== Nuclear pore complex protein Nup93 (Nup93) in Mus musculus (entries 1 to 200 of 401) ==

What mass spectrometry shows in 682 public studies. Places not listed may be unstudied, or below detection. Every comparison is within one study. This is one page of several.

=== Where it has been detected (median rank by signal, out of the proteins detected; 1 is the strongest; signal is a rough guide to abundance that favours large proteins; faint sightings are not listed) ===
- B16 cells [rank 130 of 5600 (1 study)]
- NSC-34 cells [rank 140 of 6300 (1 study)]
- N9 microglia [rank 140 of 6300 (1 study)]
- B16-F10 cells [rank 180 of 7400 (1 study)]
- hepatoma cells [rank 220 of 8600 (1 study)]
- LLC cells [rank 190 of 5500 (1 study)]
- activated CD4+ T cells [rank 180 of 4600 (2 studies)]
- MH22a cells [rank 220 of 6300 (1 study)]
- ML-1 cells [rank 240 of 7000 (1 study)]
- spermatocytes [rank 240 of 7000 (1 study)]
- cortical astrocytes [rank 250 of 6500 (1 study)]
- lymph node T cells [rank 270 of 7000 (1 study)]
- spermatogonia [rank 260 of 5900 (2 studies, 230 to 280)]
- Th2 cells [rank 290 of 7200 (2 studies, 84 to 500)]
- E0771 cells [rank 270 of 6000 (1 study)]
- spinal cord neural stem cells [rank 280 of 5400 (1 study)]
- colon epithelium (Mus musculus with Citrobacter rodentium) [rank 330 of 6300 (1 study)]
- anterior presomitic mesoderm [rank 360 of 7500 (1 study)]
- somites [rank 360 of 7500 (1 study)]
- posterior presomitic mesoderm [rank 370 of 7400 (1 study)]
- embryo head [rank 400 of 7400 (1 study)]
- CGR8 cells [rank 360 of 6000 (1 study)]
- mini-oocytes [rank 380 of 6000 (1 study)]
- forebrain [rank 420 of 7600 (1 study)]
- fibroblasts [rank 410 of 6400 (2 studies, 400 to 410)]
- B cells [rank 410 of 6000 (3 studies, 400 to 770)]
- granulosa cells [rank 310 of 3200 (1 study)]
- muscle satellite cells [rank 280 of 2700 (1 study)]
- IMG microglial cells [rank 490 of 7700 (2 studies, 370 to 610)]
- embryo [rank 410 of 5400 (2 studies, 360 to 460)]
- MutuDC cells [rank 450 of 6400 (1 study)]
- Th17 cells [rank 380 of 4600 (2 studies, 170 to 590)]
- retinal progenitor cells [rank 400 of 4700 (1 study)]
- late 2-cell embryo [rank 420 of 5200 (2 studies, 350 to 500)]
- neocortex [rank 430 of 5100 (1 study)]
- late 1-cell embryo [rank 440 of 5200 (2 studies, 380 to 500)]
- head [rank 470 of 5800 (1 study)]
- gastruloids [rank 450 of 5000 (1 study)]
- alveolar type 2 cells [rank 390 of 3700 (1 study)]
- MEF cells [rank 460 of 5100 (1 study)]
- blood progenitor cells [rank 620 of 8300 (1 study)]
- MII oocytes [rank 500 of 5200 (3 studies, 370 to 770)]
- kidney medullary cells [rank 450 of 4200 (1 study)]
- cytotoxic T cells [rank 560 of 6600 (5 studies, 490 to 720)]
- embryonic stem cells [rank 490 of 4900 (26 studies, middle half 360 to 590)]
- J774A.1 cells (Mus musculus with Mycobacterium smegmatis) [rank 140 of 390 (1 study)]
- liver sinusoidal endothelial cells [rank 600 of 6500 (1 study)]
- activated B cells [rank 670 of 7800 (2 studies, 660 to 670)]
- LM3 cells [rank 590 of 5800 (1 study)]
- embryonic cerebral cortex [rank 610 of 6200 (2 studies, 470 to 750)]
- CD8+ T cells [rank 630 of 6500 (15 studies, middle half 490 to 910)]
- Neuro-2a cells [rank 570 of 5200 (4 studies, 460 to 1200)]
- spleen B cells [rank 610 of 5900 (2 studies, 600 to 620)]
- mIMCD-3 cells [rank 560 of 5100 (2 studies, 510 to 620)]
- blood basophils [rank 490 of 3700 (1 study)]
- pluripotent stem cells [rank 680 of 7000 (1 study)]
- lung fibroblasts [rank 690 of 7100 (1 study)]
- T cells [rank 590 of 5100 (4 studies, 180 to 740)]
- bone marrow pro/pre-B cells [rank 540 of 4200 (1 study)]
- Ba/F3 cells [rank 590 of 4900 (3 studies, 540 to 660)]
- AML cells [rank 640 of 5600 (1 study)]
- KP-1 cells [rank 520 of 3600 (1 study)]
- liver-recruited macrophages [rank 580 of 4600 (1 study)]
- naive CD4+ T cells [rank 510 of 3500 (4 studies, 240 to 800)]
- hematopoietic stem cells [rank 610 of 4900 (2 studies, 390 to 830)]
- primary myoblasts [rank 620 of 5000 (2 studies, 570 to 670)]
- naive CD8+ T cells [rank 600 of 4700 (2 studies, 550 to 650)]
- CD4+ T cells [rank 700 of 6100 (9 studies, middle half 430 to 860)]
- glomeruli [rank 900 of 9700 (1 study)]
- CLU177 cells [rank 590 of 4100 (1 study)]
- RAW264.7 cells [rank 660 of 5100 (4 studies, 320 to 1200)]
- activated splenocytes [rank 660 of 5000 (1 study)]
- leukemia stem cells [rank 730 of 6100 (2 studies, 370 to 1100)]
- colon epithelial cells [rank 650 of 4700 (5 studies, 440 to 1200)]
- KPK cells [rank 580 of 3700 (1 study)]
- T-cell blasts [rank 620 of 4100 (1 study)]
- neural progenitor cells [rank 670 of 4600 (2 studies, 440 to 900)]
- immortalized macrophages [rank 580 of 3400 (2 studies, 420 to 730)]
- dendritic cells [rank 230 of 560 (1 study)]
- germinal vesicle oocytes [rank 610 of 3800 (2 studies, 410 to 800)]
- cardiac outflow tract [rank 790 of 6200 (1 study)]
- bone marrow inflammatory monocytes [rank 820 of 6700 (1 study)]
- Pfa1 cells [rank 640 of 4100 (1 study)]
- NIH-3T3 cells [rank 700 of 4900 (7 studies, 430 to 3100)]
- J774A.1 cells [rank 570 of 3200 (2 studies, 170 to 970)]
- tail tendon [rank 490 of 2300 (1 study)]
- cancer-associated fibroblasts [rank 760 of 5500 (1 study)]
- full-grown oocytes [rank 580 of 3200 (2 studies, 390 to 770)]
- lung adenocarcinoma cells [rank 780 of 5500 (1 study)]
- podocytes [rank 790 of 5500 (2 studies, 540 to 1000)]
- spleen T cells [rank 620 of 3300 (1 study)]
- round spermatids [rank 840 of 6100 (2 studies, 310 to 1400)]
- γδT17 cells [rank 840 of 6100 (1 study)]
- back skin [rank 660 of 3600 (1 study)]
- preCFU-E bone marrow progenitors [rank 740 of 4400 (1 study)]
- tenocytes [rank 880 of 6200 (1 study)]
- 4-cell embryo [rank 520 of 2000 (3 studies, 480 to 680)]
- skin fibroblasts [rank 840 of 5400 (1 study)]
- pancreatic epithelial cells [rank 840 of 5400 (1 study)]
- TtT/GF cells [rank 510 of 2000 (1 study)]
- lung neutrophils [rank 730 of 4000 (2 studies, 620 to 840)]
- Y1 cells [rank 680 of 3400 (1 study)]
- RIL-175 cells [rank 510 of 1900 (1 study)]
- bone marrow-derived macrophages [rank 880 of 5600 (10 studies, middle half 720 to 1400)]
- large intestine [rank 1000 of 7300 (1 study)]
- Hoxb8 progenitor cells [rank 820 of 4800 (1 study)]
- microglia [rank 890 of 5600 (10 studies, middle half 820 to 1200)]
- neural stem cells [rank 710 of 3600 (4 studies, 350 to 1200)]
- induced regulatory T cells [rank 740 of 3800 (1 study)]
- kidney glomerulus [rank 1100 of 8800 (1 study)]
- C2C12 cells [rank 940 of 6100 (2 studies, 720 to 1200)]
- BV-2 cells [rank 950 of 6000 (5 studies, 570 to 1300)]
- cortical neurons (Mus musculus with West Nile virus) [rank 860 of 4800 (1 study)]
- preMegE bone marrow progenitors [rank 800 of 4200 (1 study)]
- thymus [rank 1100 of 7900 (2 studies, 1000 to 1200)]
- pancreatic cancer organoids [rank 890 of 5100 (1 study)]
- inhibitory forebrain neurons [rank 760 of 3800 (1 study)]
- embryonic fibroblasts [rank 870 of 4800 (26 studies, middle half 640 to 1100)]
- ovary [rank 1000 of 6900 (2 studies, 830 to 1300)]
- Hoxb8-FL cells [rank 640 of 2600 (1 study)]
- pancreatic cancer cells [rank 1100 of 7100 (1 study)]
- BMA3.1A7 cells [rank 940 of 5500 (1 study)]
- bone marrow monocytes [rank 820 of 4100 (1 study)]
- adipose tissue [rank 1000 of 6500 (1 study)]
- lung tumor-derived cells [rank 540 of 1800 (1 study)]
- sperm [rank 830 of 4200 (3 studies, 630 to 1100)]
- forebrain excitatory neurons [rank 890 of 4700 (1 study)]
- natural killer cells [rank 880 of 4600 (2 studies, 740 to 1000)]
- lung tumor [rank 930 of 5000 (2 studies, 780 to 1100)]
- blastocyst [rank 870 of 4300 (4 studies, 640 to 1200)]
- hematopoietic progenitor cells [rank 1100 of 6600 (1 study)]
- gastric epithelial cells [rank 880 of 4400 (1 study)]
- paw skin [rank 1100 of 6900 (2 studies, 1100 to 1200)]
- testis [rank 960 of 5200 (9 studies, middle half 460 to 1200)]
- diaphragm [rank 1000 of 6100 (1 study)]
- glomerular endothelial cells [rank 850 of 4000 (1 study)]
- bone marrow neutrophils [rank 850 of 4000 (3 studies, 740 to 880)]
- muscle stem cells [rank 1000 of 5900 (2 studies, 900 to 1200)]
- spinal cord stem cell cultures [rank 970 of 4900 (1 study)]
- Pfa1 embryonic fibroblasts [rank 610 of 1900 (1 study)]
- mammary tumor cells [rank 720 of 2700 (1 study)]
- AML12 cells [rank 890 of 4100 (3 studies, 780 to 1100)]
- gonadal white adipocytes [rank 1200 of 7600 (1 study)]
- CT26 cells [rank 650 of 2100 (1 study)]
- dorsal root ganglion macrophages [rank 610 of 1900 (1 study)]
- preosteoclasts [rank 1100 of 5600 (1 study)]
- morula [rank 710 of 2400 (4 studies, 540 to 1600)]
- 1-cell embryo [rank 650 of 2000 (2 studies, 560 to 740)]
- neural retina [rank 1100 of 6200 (2 studies, 970 to 1300)]
- pre-B cells [rank 790 of 3000 (2 studies, 530 to 1100)]
- NCU10K cells [rank 870 of 3600 (1 study)]
- forepaw [rank 860 of 3500 (1 study)]
- dorsal root ganglion [rank 1300 of 7900 (3 studies, 1100 to 1600)]
- EpH4 cells [rank 620 of 1800 (1 study)]
- 2-cell embryo [rank 640 of 1800 (2 studies, 560 to 720)]
- spleen [rank 1200 of 6600 (11 studies, middle half 900 to 1400)]
- liver endothelial cells [rank 960 of 4100 (1 study)]
- astrocytes [rank 1200 of 6800 (2 studies, 1200 to 1300)]
- 8-cell embryo [rank 660 of 1900 (4 studies, 530 to 790)]
- gonadal adipose tissue [rank 1200 of 6400 (1 study)]
- fetal liver HSPCs [rank 940 of 3800 (1 study)]
- ear dermis [rank 680 of 2000 (1 study)]
- thalamus [rank 1400 of 8800 (1 study)]
- RAW264.7 cells (Mus musculus with Streptococcus suis) [rank 820 of 2800 (1 study)]
- mesangial cells [rank 910 of 3500 (1 study)]
- spinal cord macrophages [rank 1400 of 8400 (1 study)]
- peritoneal mast cells [rank 1100 of 4700 (1 study)]
- brain endothelial cells [rank 940 of 3700 (6 studies, 520 to 1300)]
- peritoneal exudate cells [rank 1100 of 4700 (1 study)]
- back skin dermis [rank 680 of 1900 (1 study)]
- neuroblastoma tumor [rank 1400 of 8200 (2 studies, 610 to 2200)]
- immortalized bone marrow-derived macrophages [rank 1100 of 5100 (3 studies, 350 to 2200)]
- lens [rank 880 of 3100 (2 studies, 830 to 930)]
- cerebral microvessels [rank 760 of 2300 (1 study)]
- intestinal crypts [rank 980 of 3800 (2 studies, 830 to 1100)]
- intestinal organoids [rank 1100 of 4600 (3 studies, 690 to 1100)]
- femur [rank 1300 of 6200 (1 study)]
- pancreatic islets [rank 1200 of 5900 (5 studies, 150 to 1600)]
- reprogrammed hepatocytes [rank 1000 of 3800 (1 study)]
- iKras PDAC cells [rank 1200 of 5100 (1 study)]
- blood myeloid cells [rank 1300 of 6000 (1 study)]
- cortical neurons [rank 1200 of 5500 (7 studies, 850 to 2300)]
- forearm bone [rank 1300 of 6400 (1 study)]
- nucleus pulposus [rank 1100 of 4300 (1 study)]
- ileum [rank 1000 of 3800 (2 studies, 900 to 1200)]
- intestinal epithelial cells [rank 1400 of 7300 (1 study)]
- small intestine epithelium [rank 1100 of 4200 (2 studies, 800 to 1400)]
- osteoclasts [rank 990 of 3400 (1 study)]
- MIN6 cells [rank 1300 of 5600 (2 studies, 890 to 1700)]
- macrophages [rank 1300 of 5500 (2 studies, 930 to 1700)]
- nucleus accumbens [rank 1300 of 5400 (1 study)]
- pericytes [rank 1200 of 5000 (1 study)]
- distal colon [rank 1400 of 6000 (1 study)]
- proximal colon [rank 1400 of 5900 (1 study)]
- small intestine [rank 1400 of 6000 (2 studies, 630 to 2100)]
- calvaria [rank 1200 of 4600 (1 study)]
- lung endothelial cells [rank 540 of 900 (1 study)]
- visceral adipose tissue [rank 1700 of 8700 (1 study)]
- cecal submucosal edema [rank 820 of 2100 (1 study)]
- MPC3 cells [rank 920 of 2500 (1 study)]